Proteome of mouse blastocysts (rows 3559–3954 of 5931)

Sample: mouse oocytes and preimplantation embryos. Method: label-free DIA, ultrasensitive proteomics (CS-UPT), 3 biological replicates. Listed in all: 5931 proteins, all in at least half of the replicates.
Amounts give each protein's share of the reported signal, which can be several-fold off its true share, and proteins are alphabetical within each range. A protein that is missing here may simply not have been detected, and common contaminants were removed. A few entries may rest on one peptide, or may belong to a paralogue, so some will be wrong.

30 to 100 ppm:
• Acot13 (Acyl-coenzyme A thioesterase 13) [Q9CQR4]
• Acox1 (Peroxisomal acyl-coenzyme A oxidase 1) [Q9R0H0]
• Amfr (E3 ubiquitin-protein ligase AMFR) [Q9R049]
• Arfip2 (Arfaptin-2) [Q8K221]
• Arid1b (AT-rich interactive domain-containing protein 1B) [E9Q4N7]
• Atf7ip (Activating transcription factor 7-interacting protein 1) [Q7TT18]
• Atg101 (Autophagy-related protein 101) [Q9D8Z6]
• Atp2b4 (Plasma membrane calcium-transporting ATPase 4) [Q6Q477]
• Bub1 (Mitotic checkpoint serine/threonine-protein kinase BUB1) [O08901]
• Cactin (Splicing factor Cactin) [Q9CS00]
• Calcoco1 (Calcium-binding and coiled-coil domain-containing protein 1) [Q8CGU1]
• Cast (Calpastatin) [P51125]
• Ccdc22 (Coiled-coil domain-containing protein 22) [Q9JIG7]
• Ccdc51 (Mitochondrial potassium channel) [Q3URS9]
• Cd55 (Complement decay-accelerating factor, GPI-anchored) [Q61475]
• Chkb (Choline/ethanolamine kinase) [O55229]
• Chmp4c (Charged multivesicular body protein 4c) [Q9D7F7]
• Chmp5 (Charged multivesicular body protein 5) [Q9D7S9]
• Chmp7 (Charged multivesicular body protein 7) [Q8R1T1]
• Ciao3 (Cytosolic iron-sulfur assembly component 3) [Q7TMW6]
• Ckap4 (Cytoskeleton-associated protein 4) [Q8BMK4]
• Cldn4 (Claudin-4) [O35054]
• Clip2 (CAP-Gly domain-containing linker protein 2) [Q9Z0H8]
• Csnk1g3 (Casein kinase I isoform gamma-3) [Q8C4X2]
• Csrp2 (Cysteine and glycine-rich protein 2) [P97314]
• Ctnna2 (Catenin alpha-2) [Q61301]
• Ctu2 (Cytoplasmic tRNA 2-thiolation protein 2) [Q3U308]
• Cuta (Protein CutA) [Q9CQ89]
• Dalrd3 (DALR anticodon-binding domain-containing protein 3) [Q6PJN8]
• Ddah2 (Putative hydrolase DDAH2) [Q99LD8]
• Ddhd2 (Triacylglycerol hydrolase DDHD2) [Q80Y98]
• Dhcr7 (7-dehydrocholesterol reductase) [O88455]
• Dmap1 (DNA methyltransferase 1-associated protein 1) [Q9JI44]
• Eloa (Elongin-A) [Q8CB77]
• Ergic3 (Endoplasmic reticulum-Golgi intermediate compartment protein 3) [Q9CQE7]
• Fam114a2 (Protein FAM114A2) [Q8VE88]
• Fam91a1 (Protein FAM91A1) [Q3UVG3]
• Fbxo38 (F-box only protein 38) [Q8BMI0]
• Fem1b (Protein fem-1 homolog B) [Q9Z2G0]
• Fhad1 (Forkhead-associated domain-containing protein 1) [A6PWD2]
• Fhip1a (FHF complex subunit HOOK-interacting protein 1A) [Q505K2]
• Fsaf1 (40S small subunit processome assembly factor 1) [Q8CIL4]
• Fth1 (Ferritin heavy chain) [P09528]
• Gnb1 (Guanine nucleotide-binding protein G(I)/G(S)/G(T) subunit beta-1) [P62874]
• Golga4 (Golgin subfamily A member 4) [Q91VW5]
• Gripap1 (GRIP1-associated protein 1) [Q8VD04]
• Haus4 (HAUS augmin-like complex subunit 4) [Q8BFT2]
• Htt (Huntingtin) [P42859]
• Ift22 (Intraflagellar transport protein 22 homolog) [Q9DAI2]
• Isg20l2 (Interferon-stimulated 20 kDa exonuclease-like 2) [Q3U1G5]
• Kif16b (Kinesin-like protein KIF16B) [B1AVY7]
• Klc2 (Kinesin light chain 2) [O88448]
• Kti12 (Protein KTI12 homolog) [Q9D1R2]
• Lamtor5 (Ragulator complex protein LAMTOR5) [Q9D1L9]
• Ldlr (Low-density lipoprotein receptor) [P35951]
• Lipt1 (Lipoyl amidotransferase LIPT1, mitochondrial) [Q8VCM4]
• Lmf2 (Lipase maturation factor 2) [Q8C3X8]
• Lnpk (Endoplasmic reticulum junction formation protein lunapark) [Q7TQ95]
• Lpgat1 (Acyl-CoA:lysophosphatidylglycerol acyltransferase 1) [Q91YX5]
• Lrba (Lipopolysaccharide-responsive and beige-like anchor protein) [Q9ESE1]
• Lrrfip1 (Leucine-rich repeat flightless-interacting protein 1) [Q3UZ39]
• M6pr (Cation-dependent mannose-6-phosphate receptor) [P24668]
• Map4k5 (Mitogen-activated protein kinase kinase kinase kinase 5) [Q8BPM2]
• Mkrn2 (E3 ubiquitin-protein ligase makorin-2) [Q9ERV1]
• Mob4 (MOB-like protein phocein) [Q6PEB6]
• Morf4l1 (Mortality factor 4-like protein 1) [P60762]
• Mrps18a (Large ribosomal subunit protein mL66) [Q99N85]
• Mrps21 (Small ribosomal subunit protein bS21m) [P58059]
• Msra (Mitochondrial peptide methionine sulfoxide reductase) [Q9D6Y7]
• Mtmr2 (Phosphatidylinositol-3,5-bisphosphate 3-phosphatase MTMR2) [Q9Z2D1]
• Natd1 (Protein NATD1) [Q9DBW3]
• Naxd (ATP-dependent (S)-NAD(P)H-hydrate dehydratase) [Q9CZ42]
• Nbn (Nibrin) [Q9R207]
• Ncald (Neurocalcin-delta) [Q91X97]
• Ncaph2 (Condensin-2 complex subunit H2) [Q8BSP2]
• Ncoa6 (Nuclear receptor coactivator 6) [Q9JL19]
• Ndufb2 (NADH dehydrogenase [ubiquinone] 1 beta subcomplex subunit 2, mitochondrial) [Q9CPU2]
• Nectin2 (Nectin-2) [P32507]
• Nmt2 (Glycylpeptide N-tetradecanoyltransferase 2) [O70311]
• Nudt4 (Diphosphoinositol polyphosphate phosphohydrolase 2) [Q8R2U6]
• Ocrl (Inositol polyphosphate 5-phosphatase OCRL) [Q6NVF0]
• Oxr1 (Oxidation resistance protein 1) [Q4KMM3]
• Pak1 (Serine/threonine-protein kinase PAK 1) [O88643]
• Pak1ip1 (p21-activated protein kinase-interacting protein 1) [Q9DCE5]
• Palm3 (Paralemmin-3) [A2TJV2]
• Parg (Poly(ADP-ribose) glycohydrolase) [O88622]
• Parvb (Beta-parvin) [Q9ES46]
• Pcmt1 (Protein-L-isoaspartate(D-aspartate) O-methyltransferase) [P23506]
• Pdgfra (Platelet-derived growth factor receptor alpha) [P26618]
• Pdlim7 (PDZ and LIM domain protein 7) [Q3TJD7]
• Pex16 (Peroxisomal membrane protein PEX16) [Q91XC9]
• Plbd1 (Phospholipase B-like 1) [Q8VCI0]
• Polr1h (DNA-directed RNA polymerase I subunit RPA12) [Q791N7]
• Polr3b (DNA-directed RNA polymerase III subunit RPC2) [P59470]
• Pom121 (Nuclear envelope pore membrane protein POM 121) [Q8K3Z9]
• Ppm1f (Protein phosphatase 1F) [Q8CGA0]
• Prdm16 (Histone-lysine N-methyltransferase PRDM16) [A2A935]
• Prkar2a (cAMP-dependent protein kinase type II-alpha regulatory subunit) [P12367]
• Q3U6N9 (UPF0488 protein C8orf33 homolog)
• Rab23 (Ras-related protein Rab-23) [P35288]
• Rac3 (Ras-related C3 botulinum toxin substrate 3) [P60764]
• Rbbp5 (Retinoblastoma-binding protein 5) [Q8BX09]
• Rbm33 (RNA-binding protein 33) [Q9CXK9]
• Rbm34 (RNA-binding protein 34) [Q8C5L7]
• Rbm38 (RNA-binding protein 38) [Q62176]
• Rcl1 (RNA 3'-terminal phosphate cyclase-like protein) [Q9JJT0]
• Reep5 (Receptor expression-enhancing protein 5) [Q60870]
• Rela (Transcription factor p65) [Q04207]
• Rnf11 (RING finger protein 11) [Q9QYK7]
• Rsu1 (Ras suppressor protein 1) [Q01730]
• Sdhd (Succinate dehydrogenase [ubiquinone] cytochrome b small subunit, mitochondrial) [Q9CXV1]
• Selenof (Selenoprotein F) [Q9ERR7]
• Sfxn5 (Sideroflexin-5) [Q925N0]
• Sgf29 (SAGA-associated factor 29) [Q9DA08]
• Sh3glb2 (Endophilin-B2) [Q8R3V5]
• Ska3 (SKA complex subunit 3) [Q8C263]
• Slc25a17 (Peroxisomal membrane protein PMP34) [O70579]
• Slc25a46 (Mitochondrial outer membrane protein SLC25A46) [Q9CQS4]
• Slc29a1 (Equilibrative nucleoside transporter 1) [Q9JIM1]
• Smad2 (Mothers against decapentaplegic homolog 2) [Q62432]
• Smarcd1 (SWI/SNF-related matrix-associated actin-dependent regulator of chromatin subfamily D member 1) [Q61466]
• Snf8 (Vacuolar-sorting protein SNF8) [Q9CZ28]
• Snrpc (U1 small nuclear ribonucleoprotein C) [Q62241]
• Spc24 (Kinetochore protein Spc24) [Q9D083]
• Sptlc2 (Serine palmitoyltransferase 2) [P97363]
• St14 (Suppressor of tumorigenicity 14 protein homolog) [P56677]
• Stk38 (Serine/threonine-protein kinase 38) [Q91VJ4]
• Strbp (Spermatid perinuclear RNA-binding protein) [Q91WM1]
• Stx4 (Syntaxin-4) [P70452]
• Stxbp3 (Syntaxin-binding protein 3) [Q60770]
• Tacc2 (Transforming acidic coiled-coil-containing protein 2) [Q9JJG0]
• Tbc1d10a (TBC1 domain family member 10A) [P58802]
• Tcl1a (T-cell leukemia/lymphoma protein 1A) [P56280]
• Timeless (Protein timeless homolog) [Q9R1X4]
• Tm9sf1 (Transmembrane 9 superfamily member 1) [Q9DBU0]
• Tmem19 (Transmembrane protein 19) [Q91W52]
• Tmem231 (Transmembrane protein 231) [Q3U284]
• Tmem263 (Transmembrane protein 263) [Q9DAM7]
• Tmx3 (Protein disulfide-isomerase TMX3) [Q8BXZ1]
• Tnfaip8 (Tumor necrosis factor alpha-induced protein 8) [Q921Z5]
• Tp53bp2 (Apoptosis-stimulating of p53 protein 2) [Q8CG79]
• Tpm2 (Tropomyosin beta chain) [P58774]
• Tspan3 (Tetraspanin-3) [Q9QY33]
• Ube2j1 (Ubiquitin-conjugating enzyme E2 J1) [Q9JJZ4]
• Ube2j2 (Ubiquitin-conjugating enzyme E2 J2) [Q6P073]
• Ung (Uracil-DNA glycosylase) [P97931]
• Vipas39 (Spermatogenesis-defective protein 39 homolog) [Q8BGQ1]
• Vps39 (Vam6/Vps39-like protein) [Q8R5L3]
• Vrk2 (Serine/threonine-protein kinase VRK2) [Q8BN21]
• Wdr12 (Ribosome biogenesis protein WDR12) [Q9JJA4]
• Wwtr1 (WW domain-containing transcription regulator protein 1) [Q9EPK5]
• Xpot (Exportin-T) [Q9CRT8]
• Yipf6 (Protein YIPF6) [Q8BR70]
• Zfand6 (AN1-type zinc finger protein 6) [Q9DCH6]
• Zfyve19 (Abscission/NoCut checkpoint regulator) [Q9DAZ9]
• Znf106 (Zinc finger protein 106) [O88466]
• Znf598 (E3 ubiquitin-protein ligase ZNF598) [Q80YR4]

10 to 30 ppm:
• Aars2 (Alanine--tRNA ligase, mitochondrial) [Q14CH7]
• Abcb1b (ATP-dependent translocase ABCB1) [P06795]
• Abcb9 (ABC-type oligopeptide transporter ABCB9) [Q9JJ59]
• Abhd4 ((Lyso)-N-acylphosphatidylethanolamine lipase) [Q8VD66]
• Acbd6 (Acyl-CoA-binding domain-containing protein 6) [Q9D061]
• Actr5 (Actin-related protein 5) [Q80US4]
• Adar (Double-stranded RNA-specific adenosine deaminase) [Q99MU3]
• Adnp (Activity-dependent neuroprotector homeobox protein) [Q9Z103]
• Aen (Apoptosis-enhancing nuclease) [Q9CZI9]
• Afmid (Kynurenine formamidase) [Q8K4H1]
• Agpat5 (1-acyl-sn-glycerol-3-phosphate acyltransferase epsilon) [Q9D1E8]
• Aida (Axin interactor, dorsalization-associated protein) [Q8C4Q6]
• Ak3 (GTP:AMP phosphotransferase AK3, mitochondrial) [Q9WTP7]
• Akap8l (A-kinase anchor protein 8-like) [Q9R0L7]
• Alg2 (Alpha-1,3/1,6-mannosyltransferase ALG2) [Q9DBE8]
• Amot (Angiomotin) [Q8VHG2]
• Angel2 (Protein angel homolog 2) [Q8K1C0]
• Ankmy2 (Ankyrin repeat and MYND domain-containing protein 2) [Q3TPE9]
• Ankrd10 (Ankyrin repeat domain-containing protein 10) [Q99LW0]
• Apba3 (Amyloid-beta A4 precursor protein-binding family A member 3) [O88888]
• Arg1 (Arginase-1) [Q61176]
• Arl1 (ADP-ribosylation factor-like protein 1) [P61211]
• Ascc1 (Activating signal cointegrator 1 complex subunit 1) [Q9D8Z1]
• Asph (Aspartyl/asparaginyl beta-hydroxylase) [Q8BSY0]
• Atxn10 (Ataxin-10) [P28658]
• Atxn3 (Ataxin-3) [Q9CVD2]
• Auh (Methylglutaconyl-CoA hydratase, mitochondrial) [Q9JLZ3]
• Aup1 (Lipid droplet-regulating VLDL assembly factor AUP1) [P70295]
• Bcl10 (B-cell lymphoma/leukemia 10) [Q9Z0H7]
• Bcl2l11 (Bcl-2-like protein 11) [O54918]
• Bloc1s4 (Biogenesis of lysosome-related organelles complex 1 subunit 4) [Q8VED2]
• Bloc1s5 (Biogenesis of lysosome-related organelles complex 1 subunit 5) [Q8R015]
• Bnip3 (BCL2/adenovirus E1B 19 kDa protein-interacting protein 3) [O55003]
• Brcc3 (Lys-63-specific deubiquitinase BRCC36) [P46737]
• Bud13 (BUD13 homolog) [Q8R149]
• Cab39l (Calcium-binding protein 39-like) [Q9DB16]
• Casp6 (Caspase-6) [O08738]
• Cbfb (Core-binding factor subunit beta) [Q08024]
• Cdk7 (Cyclin-dependent kinase 7) [Q03147]
• Cds1 (Phosphatidate cytidylyltransferase 1) [P98191]
• Cfap298 (Cilia- and flagella-associated protein 298) [Q8BL95]
• Chmp3 (Charged multivesicular body protein 3) [Q9CQ10]
• Ckm (Creatine kinase M-type) [P07310]
• Clasrp (CLK4-associating serine/arginine rich protein) [Q8CFC7]
• Clcn5 (H(+)/Cl(-) exchange transporter 5) [Q9WVD4]
• Cmas (N-acylneuraminate cytidylyltransferase) [Q99KK2]
• Cnnm4 (Metal transporter CNNM4) [Q69ZF7]
• Cog2 (Conserved oligomeric Golgi complex subunit 2) [Q921L5]
• Cog8 (Conserved oligomeric Golgi complex subunit 8) [Q9JJA2]
• Coq4 (Ubiquinone biosynthesis protein COQ4 homolog, mitochondrial) [Q8BGB8]
• Cox17 (Cytochrome c oxidase copper chaperone) [P56394]
• Cox18 (Cytochrome c oxidase assembly protein COX18, mitochondrial) [Q8VC74]
• Cox7a2 (Cytochrome c oxidase subunit 7A2, mitochondrial) [P48771]
• Cpeb2 (Cytoplasmic polyadenylation element-binding protein 2) [Q812E0]
• Crls1 (Cardiolipin synthase (CMP-forming)) [Q80ZM8]
• Daam1 (Disheveled-associated activator of morphogenesis 1) [Q8BPM0]
• Dcaf7 (DDB1- and CUL4-associated factor 7) [P61963]
• Dctd (Deoxycytidylate deaminase) [Q8K2D6]
• Ddrgk1 (DDRGK domain-containing protein 1) [Q80WW9]
• Dera (Deoxyribose-phosphate aldolase) [Q91YP3]
• Dhrs13 (Dehydrogenase/reductase SDR family member 13) [Q5SS80]
• Dhx8 (ATP-dependent RNA helicase DHX8) [A2A4P0]
• Dnaaf10 (Dynein axonemal assembly factor 10) [Q8BGF3]
• Dnajb4 (DnaJ homolog subfamily B member 4) [Q9D832]
• Dtx2 (Probable E3 ubiquitin-protein ligase DTX2) [Q8R3P2]
• Dync1li2 (Cytoplasmic dynein 1 light intermediate chain 2) [Q6PDL0]
• Ears2 (Nondiscriminating glutamyl-tRNA synthetase EARS2, mitochondrial) [Q9CXJ1]
• Echdc1 (Ethylmalonyl-CoA decarboxylase) [Q9D9V3]
• Ect2 (Protein ECT2) [Q07139]
• Efhd2 (EF-hand domain-containing protein D2) [Q9D8Y0]
• Ehd2 (EH domain-containing protein 2) [Q8BH64]
• Ehmt1 (Histone-lysine N-methyltransferase EHMT1) [Q5DW34]
• Eif1 (Eukaryotic translation initiation factor 1) [P48024]
• Entpd2 (Ectonucleoside triphosphate diphosphohydrolase 2) [O55026]
• Erbb3 (Receptor tyrosine-protein kinase erbB-3) [Q61526]
• Ercc3 (General transcription and DNA repair factor IIH helicase/translocase subunit XPB) [P49135]
• Esco2 (N-acetyltransferase ESCO2) [Q8CIB9]
• Espl1 (Separin) [P60330]
• Esrp2 (Epithelial splicing regulatory protein 2) [Q8K0G8]
• Exoc7 (Exocyst complex component 7) [O35250]
• Fam118b (Protein FAM118B) [Q8C569]
• Fam193a (Protein FAM193A) [Q8CGI1]
• Far1 (Fatty acyl-CoA reductase 1) [Q922J9]
• Fbxo28 (F-box only protein 28) [Q8BIG4]
• Fbxo30 (F-box only protein 30) [Q8BJL1]
• Fignl1 (Fidgetin-like protein 1) [Q8BPY9]
• Fn1 (Fibronectin) [P11276]
• Focad (Focadhesin) [A2AKG8]
• Foxred2 (FAD-dependent oxidoreductase domain-containing protein 2) [Q3USW5]
• Fpgs (Folylpolyglutamate synthase, mitochondrial) [P48760]
• Gabarap (Gamma-aminobutyric acid receptor-associated protein) [Q9DCD6]
• Galnt12 (Polypeptide N-acetylgalactosaminyltransferase 12) [Q8BGT9]
• Gca (Grancalcin) [Q8VC88]
• Gcfc2 (Intron Large complex component GCFC2) [Q8BKT3]
• Git2 (ARF GTPase-activating protein GIT2) [Q9JLQ2]
• Gosr1 (Golgi SNAP receptor complex member 1) [O88630]
• Gpatch4 (G patch domain-containing protein 4) [Q3TFK5]
• Gsdma (Gasdermin-A) [Q9EST1]
• Gstk1 (Glutathione S-transferase kappa 1) [Q9DCM2]
• Gtf2e1 (General transcription factor IIE subunit 1) [Q9D0D5]
• Haus1 (HAUS augmin-like complex subunit 1) [Q8BHX1]
• Heatr5a (HEAT repeat-containing protein 5A) [Q5PRF0]
• Hint3 (Adenosine 5'-monophosphoramidase HINT3) [Q9CPS6]
• Hjurp (Holliday junction recognition protein) [Q6PG16]
• Hmbs (Porphobilinogen deaminase) [P22907]
• Hmmr (Hyaluronan mediated motility receptor) [Q00547]
• Hpf1 (Histone PARylation factor 1) [Q8CFE2]
• Hsf2 (Heat shock factor protein 2) [P38533]
• Ifit1 (Antiviral innate immune response effector IFIT1) [Q64282]
• Igsf3 (Immunoglobulin superfamily member 3) [Q6ZQA6]
• Inppl1 (Phosphatidylinositol 3,4,5-trisphosphate 5-phosphatase 2) [Q6P549]
• Katna1 (Katanin p60 ATPase-containing subunit A1) [Q9WV86]
• Kdm3a (Lysine-specific demethylase 3A) [Q6PCM1]
• Kif13a (Kinesin-like protein KIF13A) [Q9EQW7]
• Kin (DNA/RNA-binding protein KIN17) [Q8K339]
• Knstrn (Small kinetochore-associated protein) [Q9D9Z1]
• Kras (GTPase KRas) [P32883]
• Krt19 (Keratin, type I cytoskeletal 19) [P19001]
• Kyat3 (Kynurenine--oxoglutarate transaminase 3) [Q71RI9]
• Lama5 (Laminin subunit alpha-5) [Q61001]
• Lamtor2 (Ragulator complex protein LAMTOR2) [Q9JHS3]
• Lgals1 (Galectin-1) [P16045]
• Lgals4 (Galectin-4) [Q8K419]
• Lipt2 (Octanoyl-[acyl-carrier-protein]:protein N-octanoyltransferase LIPT2, mitochondrial) [Q9D009]
• Map4k4 (Mitogen-activated protein kinase kinase kinase kinase 4) [P97820]
• Mark3 (MAP/microtubule affinity-regulating kinase 3) [Q03141]
• Mars2 (Methionine--tRNA ligase, mitochondrial) [Q499X9]
• Mcu (Calcium uniporter protein, mitochondrial) [Q3UMR5]
• Meak7 (MTOR-associated protein MEAK7) [Q8K0P3]
• Med30 (Mediator of RNA polymerase II transcription subunit 30) [Q9CQI9]
• Med4 (Mediator of RNA polymerase II transcription subunit 4) [Q9CQA5]
• Metap1d (Methionine aminopeptidase 1D, mitochondrial) [Q9CPW9]
• Mfn2 (Mitofusin-2) [Q80U63]
• Mindy3 (Ubiquitin carboxyl-terminal hydrolase MINDY-3) [Q9CV28]
• Minpp1 (Multiple inositol polyphosphate phosphatase 1) [Q9Z2L6]
• Mob2 (MOB kinase activator 2) [Q8VI63]
• Mov10 (Putative helicase MOV-10) [P23249]
• Mtdh (Protein LYRIC) [Q80WJ7]
• Mtpn (Myotrophin) [P62774]
• Mug1 (Murinoglobulin-1) [P28665]
• Ncbp2 (Nuclear cap-binding protein subunit 2) [Q9CQ49]
• Nceh1 (Neutral cholesterol ester hydrolase 1) [Q8BLF1]
• Nedd1 (Protein NEDD1) [P33215]
• Nek3 (Serine/threonine-protein kinase Nek3) [Q9R0A5]
• Nfkbib (NF-kappa-B inhibitor beta) [Q60778]
• Nkiras2 (NF-kappa-B inhibitor-interacting Ras-like protein 2) [Q9CR56]
• Nlrp9c (NACHT, LRR and PYD domains-containing protein 9C) [Q66X01]
• Nmes1 (Normal mucosa of esophagus-specific gene 1 protein) [Q810Q5]
• Nsrp1 (Nuclear speckle splicing regulatory protein 1) [Q5NCR9]
• Nudt3 (Diphosphoinositol polyphosphate phosphohydrolase 1) [Q9JI46]
• Osbpl8 (Oxysterol-binding protein-related protein 8) [B9EJ86]
• Paat (ATPase PAAT) [Q9D2Q3]
• Pacsin3 (Protein kinase C and casein kinase II substrate protein 3) [Q99JB8]
• Pan3 (PAN2-PAN3 deadenylation complex subunit Pan3) [Q640Q5]
• Pcyox1 (Prenylcysteine oxidase 1) [Q9CQF9]
• Pdcd4 (Programmed cell death protein 4) [Q61823]
• Pdha2 (Pyruvate dehydrogenase E1 component subunit alpha, testis-specific form, mitochondrial) [P35487]
• Pgam2 (Phosphoglycerate mutase 2) [O70250]
• Phpt1 (14 kDa phosphohistidine phosphatase) [Q9DAK9]
• Pip4k2a (Phosphatidylinositol 5-phosphate 4-kinase type-2 alpha) [O70172]
• Plod1 (Procollagen-lysine,2-oxoglutarate 5-dioxygenase 1) [Q9R0E2]
• Plxna1 (Plexin-A1) [P70206]
• Polr2i (DNA-directed RNA polymerase II subunit RPB9) [P60898]
• Pphln1 (Periphilin-1) [Q8K2H1]
• Prmt7 (Protein arginine N-methyltransferase 7) [Q922X9]
• Pus10 (tRNA pseudouridine synthase Pus10) [Q9D3U0]
• Q8C3W1 (Uncharacterized protein C1orf198 homolog)
• Q91Z58 (Uncharacterized protein C6orf132 homolog)
• Rab10 (Ras-related protein Rab-10) [P61027]
• Rab12 (Ras-related protein Rab-12) [P35283]
• Rab27a (Ras-related protein Rab-27A) [Q9ERI2]
• Rab3il1 (Guanine nucleotide exchange factor for Rab-3A) [Q8VDV3]
• Rap1gds1 (Rap1 GTPase-GDP dissociation stimulator 1) [E9Q912]
• Rbbp9 (Serine hydrolase RBBP9) [O88851]
• Reep4 (Receptor expression-enhancing protein 4) [Q8K072]
• Rhog (Rho-related GTP-binding protein RhoG) [P84096]
• Rimoc1 (RAB7A-interacting MON1-CCZ1 complex subunit 1) [Q8BR90]
• Rpe (Ribulose-phosphate 3-epimerase) [Q8VEE0]
• Rpp40 (Ribonuclease P protein subunit p40) [Q8R1F9]
• Rps6ka3 (Ribosomal protein S6 kinase alpha-3) [P18654]
• Rps6kb2 (Ribosomal protein S6 kinase beta-2) [Q9Z1M4]
• Rrn3 (RNA polymerase I-specific transcription initiation factor RRN3) [B2RS91]
• Rtn3 (Reticulon-3) [Q9ES97]
• Rtn4ip1 (NAD(P)H oxidoreductase RTN4IP1, mitochondrial) [Q924D0]
• Rybp (RING1 and YY1-binding protein) [Q8CCI5]
• Scamp5 (Secretory carrier-associated membrane protein 5) [Q9JKD3]
• Scd1 (Acyl-CoA desaturase 1) [P13516]
• Sec23b (Protein transport protein Sec23B) [Q9D662]
• Selenow (Selenoprotein W) [P63300]
• Sh3bp1 (SH3 domain-binding protein 1) [P55194]
• Slc15a4 (Solute carrier family 15 member 4) [Q91W98]
• Slc25a14 (Brain mitochondrial carrier protein 1) [Q9Z2B2]
• Slc25a25 (Mitochondrial adenyl nucleotide antiporter SLC25A25) [A2ASZ8]
• Slc27a4 (Long-chain fatty acid transport protein 4) [Q91VE0]
• Slc44a1 (Choline transporter-like protein 1) [Q6X893]
• Slc6a9 (Sodium- and chloride-dependent glycine transporter 1) [P28571]
• Slc7a5 (Large neutral amino acids transporter small subunit 1) [Q9Z127]
• Slmap (Sarcolemmal membrane-associated protein) [Q3URD3]
• Smtn (Smoothelin) [Q921U8]
• Spag1 (Sperm-associated antigen 1) [Q80ZX8]
• Spc25 (Kinetochore protein Spc25) [Q3UA16]
• Spcs1 (Signal peptidase complex subunit 1) [Q9D958]
• Specc1l (Cytospin-A) [Q2KN98]
• Spry2 (Protein sprouty homolog 2) [Q9QXV8]
• Stag2 (Cohesin subunit SA-2) [O35638]
• Stam (Signal transducing adapter molecule 1) [P70297]
• Stx2 (Syntaxin-2) [Q00262]
• Syne3 (Nesprin-3) [Q4FZC9]
• Tagln2 (Transgelin-2) [Q9WVA4]
• Tasor (Protein TASOR) [Q69ZR9]
• Tcea3 (Transcription elongation factor A protein 3) [P23881]
• Tfip11 (Tuftelin-interacting protein 11) [Q9ERA6]
• Tinf2 (TERF1-interacting nuclear factor 2) [Q9QXG9]
• Tkfc (Triokinase/FMN cyclase) [Q8VC30]
• Tmem245 (Transmembrane protein 245) [B1AZA5]
• Tmem63b (Mechanosensitive cation channel TMEM63B) [Q3TWI9]
• Tor1b (Torsin-1B) [Q9ER41]
• Trappc2l (Trafficking protein particle complex subunit 2-like protein) [Q9JME7]
• Trappc6b (Trafficking protein particle complex subunit 6B) [Q9D289]
• Trmt1l (tRNA (guanine(27)-N(2))-dimethyltransferase) [A2RSY6]
• Tspan6 (Tetraspanin-6) [O70401]
• Ttc19 (Tetratricopeptide repeat protein 19, mitochondrial) [Q8CC21]
• Tulp3 (Tubby-related protein 3) [O88413]
• Tusc2 (Tumor suppressor candidate 2) [Q9WVF8]
• Twf2 (Twinfilin-2) [Q9Z0P5]
• Uba5 (Ubiquitin-like modifier-activating enzyme 5) [Q8VE47]
• Ube2c (Ubiquitin-conjugating enzyme E2 C) [Q9D1C1]
• Ube4a (Ubiquitin conjugation factor E4 A) [E9Q735]
• Uqcrh (Cytochrome b-c1 complex subunit 6, mitochondrial) [P99028]
• Usp28 (Ubiquitin carboxyl-terminal hydrolase 28) [Q5I043]
• Usp36 (Ubiquitin carboxyl-terminal hydrolase 36) [B1AQJ2]
• Usp4 (Ubiquitin carboxyl-terminal hydrolase 4) [P35123]
• Usp47 (Ubiquitin carboxyl-terminal hydrolase 47) [Q8BY87]
• Wdr11 (WD repeat-containing protein 11) [Q8K1X1]
• Wee1 (Wee1-like protein kinase) [P47810]
• Yif1b (Protein YIF1B) [Q9CX30]
• Yju2 (Splicing factor YJU2) [Q9D6J3]
• Zfr (Zinc finger RNA-binding protein) [O88532]
• Znrd2 (Protein ZNRD2) [P56873]